# LOC100527133 – Glycolipid transfer protein domain-containing protein, Glycine max

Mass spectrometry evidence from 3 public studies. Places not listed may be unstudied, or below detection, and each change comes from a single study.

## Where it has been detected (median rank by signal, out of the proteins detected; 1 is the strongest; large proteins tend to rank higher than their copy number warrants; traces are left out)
seed	#1300 of 3500 (1 study)
alternative protein food	#2700 of 4300 (1 study)
leaf	#3800 of 7200 (1 study)